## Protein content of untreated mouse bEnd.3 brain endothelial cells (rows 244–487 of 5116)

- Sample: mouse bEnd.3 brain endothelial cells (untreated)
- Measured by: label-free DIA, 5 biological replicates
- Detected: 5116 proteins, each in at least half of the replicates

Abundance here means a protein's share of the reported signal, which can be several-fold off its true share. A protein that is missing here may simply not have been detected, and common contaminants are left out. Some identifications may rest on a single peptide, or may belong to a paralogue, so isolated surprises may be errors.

gene,protein id,name,abundance (%)
Psmb1,O09061,Proteasome subunit beta type-1,0.077
Atox1,O08997,Copper transport protein ATOX1,0.077
Ube2l3,P68037,Ubiquitin-conjugating enzyme E2 L3,0.077
Prkcsh,O08795,Glucosidase 2 subunit beta,0.076
Hspa12b,Q9CZJ2,Heat shock 70 kDa protein 12B,0.076
Ube2v1,Q9CZY3,Ubiquitin-conjugating enzyme E2 variant 1,0.076
Cct6a,P80317,T-complex protein 1 subunit zeta,0.075
Syncrip,Q7TMK9,Heterogeneous nuclear ribonucleoprotein Q,0.075
Rpl8,P62918,Large ribosomal subunit protein uL2,0.075
Phb1,P67778,Prohibitin 1,0.074
Rasip1,Q3U0S6,Ras-interacting protein 1,0.074
Usp5,P56399,Ubiquitin carboxyl-terminal hydrolase 5,0.074
Pafah1b2,Q61206,Platelet-activating factor acetylhydrolase IB subunit alpha2,0.074
Iqgap1,Q9JKF1,Ras GTPase-activating-like protein IQGAP1,0.074
Nrdc,Q8BHG1,Nardilysin,0.074
Srsf1,Q6PDM2,Serine/arginine-rich splicing factor 1,0.074
Rps15a,P62245,Small ribosomal subunit protein uS8,0.073
Ogdh,Q60597,2-oxoglutarate dehydrogenase complex component E1,0.073
Tkt,P40142,Transketolase,0.073
Anp32b,Q9EST5,Acidic leucine-rich nuclear phosphoprotein 32 family member B,0.072
Rpl7a,P12970,Large ribosomal subunit protein eL8,0.072
Vcl,Q64727,Vinculin,0.072
Dync1h1,Q9JHU4,Cytoplasmic dynein 1 heavy chain 1,0.072
Psmb2,Q9R1P3,Proteasome subunit beta type-2,0.071
S100a10,P08207,Protein S100-A10,0.071
Septin7,O55131,Septin-7,0.071
Ndufs3,Q9DCT2,"NADH dehydrogenase [ubiquinone] iron-sulfur protein 3, mitochondrial",0.071
Gstp1,P19157,Glutathione S-transferase P 1,0.071
Myo1c,Q9WTI7,Unconventional myosin-Ic,0.071
Hnrnpab,Q99020,Heterogeneous nuclear ribonucleoprotein A/B,0.07
Mest,Q07646,Mesoderm-specific transcript protein,0.07
Ppib,P24369,Peptidyl-prolyl cis-trans isomerase B,0.07
Erp29,P57759,Endoplasmic reticulum resident protein 29,0.07
Ybx1,P62960,Y-box-binding protein 1,0.069
Septin2,P42208,Septin-2,0.069
Rpl24,Q8BP67,Large ribosomal subunit protein eL24,0.069
Hsp90aa1,P07901,Heat shock protein HSP 90-alpha,0.069
Rab5a,Q9CQD1,Ras-related protein Rab-5A,0.068
Rpl38,Q9JJI8,Large ribosomal subunit protein eL38,0.068
Akr1b1,P45376,Aldo-keto reductase family 1 member B1,0.068
Trim28,Q62318,Transcription intermediary factor 1-beta,0.068
St13,Q99L47,Hsc70-interacting protein,0.067
Hnrnpd,Q60668,Heterogeneous nuclear ribonucleoprotein D0,0.067
Ppp2r1a,Q76MZ3,Serine/threonine-protein phosphatase 2A 65 kDa regulatory subunit A alpha isoform,0.067
Hadha,Q8BMS1,"Trifunctional enzyme subunit alpha, mitochondrial",0.067
Cox6b1,P56391,Cytochrome c oxidase subunit 6B1,0.066
Cand1,Q6ZQ38,Cullin-associated NEDD8-dissociated protein 1,0.066
Sh3bgrl3,Q91VW3,SH3 domain-binding glutamic acid-rich-like protein 3,0.066
Cnpy2,Q9QXT0,Protein canopy homolog 2,0.066
Pls3,Q99K51,Plastin-3,0.064
Lmna,P48678,Prelamin-A/C,0.064
Shmt2,Q9CZN7,"Serine hydroxymethyltransferase, mitochondrial",0.064
Actr3,Q99JY9,Actin-related protein 3,0.064
Rpl10a,P53026,Large ribosomal subunit protein uL1,0.063
Dstn,Q9R0P5,Destrin,0.063
Ddx5,Q61656,Probable ATP-dependent RNA helicase DDX5,0.063
Pdia4,P08003,Protein disulfide-isomerase A4,0.063
Ctsb,P10605,Cathepsin B,0.063
Dctn2,Q99KJ8,Dynactin subunit 2,0.062
Fscn1,Q61553,Fascin,0.062
Septin9,Q80UG5,Septin-9,0.062
Capn2,O08529,Calpain-2 catalytic subunit,0.062
Rnh1,Q91VI7,Ribonuclease inhibitor,0.061
Snrpd3,P62320,Small nuclear ribonucleoprotein Sm D3,0.061
Psma1,Q9R1P4,Proteasome subunit alpha type-1,0.06
Psma4,Q9R1P0,Proteasome subunit alpha type-4,0.06
Mtco2,P00405,Cytochrome c oxidase subunit 2,0.06
Psmc2,P46471,26S proteasome regulatory subunit 7,0.06
Aprt,P08030,Adenine phosphoribosyltransferase,0.06
Psmc3,O88685,26S proteasome regulatory subunit 6A,0.06
Ptges3,Q9R0Q7,Prostaglandin E synthase 3,0.06
Paics,Q9DCL9,Bifunctional phosphoribosylaminoimidazole carboxylase/phosphoribosylaminoimidazole succinocarboxamide synthetase,0.059
Rpl36,P47964,Large ribosomal subunit protein eL36,0.059
Prmt1,Q9JIF0,Protein arginine N-methyltransferase 1,0.059
Ddx39a,Q8VDW0,ATP-dependent RNA helicase DDX39A,0.059
Swap70,Q6A028,Switch-associated protein 70,0.059
Irgm1,Q60766,Immunity-related GTPase family M protein 1,0.058
Nos3,P70313,Nitric oxide synthase 3,0.058
Pgls,Q9CQ60,6-phosphogluconolactonase,0.058
Ranbp1,P34022,Ran-specific GTPase-activating protein,0.058
Palld,Q9ET54,Palladin,0.058
Rps23,P62267,Small ribosomal subunit protein uS12,0.058
Rpl21,O09167,Large ribosomal subunit protein eL21,0.058
Vdac2,Q60930,Non-selective voltage-gated ion channel VDAC2,0.058
Por,P37040,NADPH--cytochrome P450 reductase,0.058
Hnrnpf,Q9Z2X1,Heterogeneous nuclear ribonucleoprotein F,0.058
Hmgb1,P63158,High mobility group protein B1,0.058
Ganab,Q8BHN3,Neutral alpha-glucosidase AB,0.057
Anp32a,O35381,Acidic leucine-rich nuclear phosphoprotein 32 family member A,0.057
G3bp1,P97855,Ras GTPase-activating protein-binding protein 1,0.057
Adh5,P28474,Alcohol dehydrogenase class-3,0.056
Eif4h,Q9WUK2,Eukaryotic translation initiation factor 4H,0.056
Ctsd,P18242,Cathepsin D,0.056
Procr,Q64695,Endothelial protein C receptor,0.056
Hspa1b/Hspa1a,P17879,Heat shock 70 kDa protein 1B,0.056
Gpi,P06745,Glucose-6-phosphate isomerase,0.056
Mdh1,P14152,"Malate dehydrogenase, cytoplasmic",0.056
Flnc,Q8VHX6,Filamin-C,0.056
Etfb,Q9DCW4,Electron transfer flavoprotein subunit beta,0.056
Eif3b,Q8JZQ9,Eukaryotic translation initiation factor 3 subunit B,0.055
Ap2a1,P17426,AP-2 complex subunit alpha-1,0.055
Esam,Q925F2,Endothelial cell-selective adhesion molecule,0.055
Ddost,O54734,Dolichyl-diphosphooligosaccharide--protein glycosyltransferase 48 kDa subunit,0.055
Rab5c,P35278,Ras-related protein Rab-5C,0.055
Rpl5,P47962,Large ribosomal subunit protein uL18,0.055
Dars1,Q922B2,"Aspartate--tRNA ligase, cytoplasmic",0.055
Phb2,O35129,Prohibitin-2,0.055
Cycs,P62897,"Cytochrome c, somatic",0.054
Pnp,P23492,Purine nucleoside phosphorylase,0.054
Sptbn1,Q62261,"Spectrin beta chain, non-erythrocytic 1",0.054
Cad,B2RQC6,Multifunctional protein CAD,0.054
Tubb3,Q9ERD7,Tubulin beta-3 chain,0.054
Psma6,Q9QUM9,Proteasome subunit alpha type-6,0.054
Ap1m1,P35585,AP-1 complex subunit mu-1,0.054
Rps17,P63276,Small ribosomal subunit protein eS17,0.053
Gars1,Q9CZD3,Glycine--tRNA ligase,0.053
Ckap4,Q8BMK4,Cytoskeleton-associated protein 4,0.053
H2aj,Q8R1M2,Histone H2A.J,0.053
Psmc6,P62334,26S proteasome regulatory subunit 10B,0.053
Sumo3,Q9Z172,Small ubiquitin-related modifier 3,0.053
Hyou1,Q9JKR6,Hypoxia up-regulated protein 1,0.053
Psmb6,Q60692,Proteasome subunit beta type-6,0.053
Eif2s1,Q6ZWX6,Eukaryotic translation initiation factor 2 subunit 1,0.053
Atic,Q9CWJ9,Bifunctional purine biosynthesis protein ATIC,0.053
Glud1,P26443,"Glutamate dehydrogenase 1, mitochondrial",0.053
Anxa6,P14824,Annexin A6,0.053
Parvb,Q9ES46,Beta-parvin,0.052
Tpd52l2,Q9CYZ2,Tumor protein D54,0.052
Nxn,P97346,Nucleoredoxin,0.052
Akr1b8,P45377,Aldose reductase-related protein 2,0.052
Rpl35a,O55142,Large ribosomal subunit protein eL33,0.052
Cox4i1,P19783,"Cytochrome c oxidase subunit 4 isoform 1, mitochondrial",0.052
Serpinb6,Q60854,Serpin B6,0.052
Idh3a,Q9D6R2,"Isocitrate dehydrogenase [NAD] subunit alpha, mitochondrial",0.052
Pdlim7,Q3TJD7,PDZ and LIM domain protein 7,0.051
Aco2,Q99KI0,"Aconitate hydratase, mitochondrial",0.051
Rab21,P35282,Ras-related protein Rab-21,0.051
Mapre1,Q61166,Microtubule-associated protein RP/EB family member 1,0.051
Hmga2,P52927,High mobility group protein HMGI-C,0.05
Atp5f1d,Q9D3D9,"ATP synthase F(1) complex subunit delta, mitochondrial",0.05
Etfa,Q99LC5,"Electron transfer flavoprotein subunit alpha, mitochondrial",0.05
Hk1,P17710,Hexokinase-1,0.05
Copz1,P61924,Coatomer subunit zeta-1,0.05
G6pdx,Q00612,Glucose-6-phosphate 1-dehydrogenase X,0.05
Esyt1,Q3U7R1,Extended synaptotagmin-1,0.05
Glrx3,Q9CQM9,Glutaredoxin-3,0.049
Rpl3,P27659,Large ribosomal subunit protein uL3,0.049
Ube2k,P61087,Ubiquitin-conjugating enzyme E2 K,0.049
Atp5f1c,Q91VR2,"ATP synthase F(1) complex subunit gamma, mitochondrial",0.049
Mcm3,P25206,DNA replication licensing factor MCM3,0.049
Capzb,P47757,F-actin-capping protein subunit beta,0.049
Tpt1,P63028,Translationally-controlled tumor protein,0.049
Rps24,P62849,Small ribosomal subunit protein eS24,0.049
Cavin2,Q63918,Caveolae-associated protein 2,0.048
Lta4h,P24527,Leukotriene A-4 hydrolase,0.048
Ppp1cc,P63087,Serine/threonine-protein phosphatase PP1-gamma catalytic subunit,0.048
Upp1,P52624,Uridine phosphorylase 1,0.048
Glod4,Q9CPV4,Glyoxalase domain-containing protein 4,0.048
Anxa7,Q07076,Annexin A7,0.048
Rsu1,Q01730,Ras suppressor protein 1,0.048
Cd34,Q64314,Hematopoietic progenitor cell antigen CD34,0.048
Rpl23a,P62751,Large ribosomal subunit protein uL23,0.048
Ahcy,P50247,Adenosylhomocysteinase,0.048
Ppa1,Q9D819,Inorganic pyrophosphatase,0.048
Rps26,P62855,Small ribosomal subunit protein eS26,0.047
Dynlrb1,P62627,Dynein light chain roadblock-type 1,0.047
Rpl29,P47915,Large ribosomal subunit protein eL29,0.047
Map4,P27546,Microtubule-associated protein 4,0.047
Rab2a,P53994,Ras-related protein Rab-2A,0.047
Psat1,Q99K85,Phosphoserine aminotransferase,0.047
C1qbp,O35658,"Complement component 1 Q subcomponent-binding protein, mitochondrial",0.047
Dld,O08749,"Dihydrolipoyl dehydrogenase, mitochondrial",0.047
Ppp2ca,P63330,Serine/threonine-protein phosphatase 2A catalytic subunit alpha isoform,0.046
Uap1l1,Q3TW96,UDP-N-acetylhexosamine pyrophosphorylase-like protein 1,0.046
Atp1a1,Q8VDN2,Sodium/potassium-transporting ATPase subunit alpha-1,0.046
Sptan1,P16546,"Spectrin alpha chain, non-erythrocytic 1",0.046
Khsrp,Q3U0V1,Far upstream element-binding protein 2,0.046
Cavin3,Q91VJ2,Caveolae-associated protein 3,0.046
Tardbp,Q921F2,TAR DNA-binding protein 43,0.046
Mapk1,P63085,Mitogen-activated protein kinase 1,0.046
Snd1,Q78PY7,Staphylococcal nuclease domain-containing protein 1,0.046
Psmb4,P99026,Proteasome subunit beta type-4,0.046
Gmfb,Q9CQI3,Glia maturation factor beta,0.045
Fau,P62862,Ubiquitin-like FUBI-ribosomal protein eS30 fusion protein,0.045
Rpl32,P62911,Large ribosomal subunit protein eL32,0.045
Rab1b,Q9D1G1,Ras-related protein Rab-1B,0.045
Col18a1,P39061,Collagen alpha-1(XVIII) chain,0.045
Maoa,Q64133,Amine oxidase [flavin-containing] A,0.045
Prdx3,P20108,"Thioredoxin-dependent peroxide reductase, mitochondrial",0.045
Tmem109,Q3UBX0,Voltage-gated monoatomic cation channel TMEM109,0.045
Tubb6,Q922F4,Tubulin beta-6 chain,0.045
Snx3,O70492,Sorting nexin-3,0.044
Zyx,Q62523,Zyxin,0.044
Ipo9,Q91YE6,Importin-9,0.044
Vdac1,Q60932,Non-selective voltage-gated ion channel VDAC1,0.044
Psmc1,P62192,26S proteasome regulatory subunit 4,0.044
Xpnpep1,Q6P1B1,Xaa-Pro aminopeptidase 1,0.044
Elob,P62869,Elongin-B,0.044
Rpn2,Q9DBG6,Dolichyl-diphosphooligosaccharide--protein glycosyltransferase subunit 2,0.043
Csrp1,P97315,Cysteine and glycine-rich protein 1,0.043
Cnn2,Q08093,Calponin-2,0.043
Nqo1,Q64669,NAD(P)H dehydrogenase [quinone] 1,0.043
Pgd,Q9DCD0,"6-phosphogluconate dehydrogenase, decarboxylating",0.043
Itga5,P11688,Integrin alpha-5,0.043
Hdlbp,Q8VDJ3,Vigilin,0.043
Nono,Q99K48,Non-POU domain-containing octamer-binding protein,0.043
Bax,Q07813,Apoptosis regulator BAX,0.043
Cpne1,Q8C166,Copine-1,0.043
Rpl19,P84099,Large ribosomal subunit protein eL19,0.043
Gdi1,P50396,Rab GDP dissociation inhibitor alpha,0.043
Rap1a,P62835,Ras-related protein Rap-1A,0.042
Psme1,P97371,Proteasome activator complex subunit 1,0.042
Asns,Q61024,Asparagine synthetase [glutamine-hydrolyzing],0.042
Copa,Q8CIE6,Coatomer subunit alpha,0.042
Ddx6,P54823,Probable ATP-dependent RNA helicase DDX6,0.042
Elavl1,P70372,ELAV-like protein 1,0.042
Cap1,P40124,Adenylyl cyclase-associated protein 1,0.042
Api5,O35841,Apoptosis inhibitor 5,0.042
Psma5,Q9Z2U1,Proteasome subunit alpha type-5,0.042
Atp5pd,Q9DCX2,"ATP synthase peripheral stalk subunit d, mitochondrial",0.042
Copb2,O55029,Coatomer subunit beta',0.042
Rpl34,Q9D1R9,Large ribosomal subunit protein eL34,0.042
Sugt1,Q9CX34,Protein SGT1 homolog,0.041
Atp5po,Q9DB20,"ATP synthase peripheral stalk subunit OSCP, mitochondrial",0.041
Tmpo,Q61033,"Lamina-associated polypeptide 2, isoforms alpha/zeta",0.041
Wars1,P32921,"Tryptophan--tRNA ligase, cytoplasmic",0.041
Rps27l,Q6ZWY3,Small ribosomal subunit protein eS27-like,0.041
Rab10,P61027,Ras-related protein Rab-10,0.041
Atp2a2,O55143,Sarcoplasmic/endoplasmic reticulum calcium ATPase 2,0.041
Lap3,Q9CPY7,Cytosol aminopeptidase,0.041
Capns1,O88456,Calpain small subunit 1,0.041
Ctnna1,P26231,Catenin alpha-1,0.041
Ssb,P32067,Lupus La protein homolog,0.041
Cmpk1,Q9DBP5,UMP-CMP kinase,0.04
Npm3,Q9CPP0,Nucleoplasmin-3,0.04
Sfxn3,Q91V61,Sideroflexin-3,0.04
Acat1,Q8QZT1,"Acetyl-CoA acetyltransferase, mitochondrial",0.04
Psma3,O70435,Proteasome subunit alpha type-3,0.04
Cttn,Q60598,Src substrate cortactin,0.04
Cyb5b,Q9CQX2,Cytochrome b5 type B,0.04
Nsfl1c,Q9CZ44,NSFL1 cofactor p47,0.04
Txndc17,Q9CQM5,Thioredoxin domain-containing protein 17,0.04
Ppp1cb,P62141,Serine/threonine-protein phosphatase PP1-beta catalytic subunit,0.04
Uqcrc2,Q9DB77,"Cytochrome b-c1 complex subunit 2, mitochondrial",0.04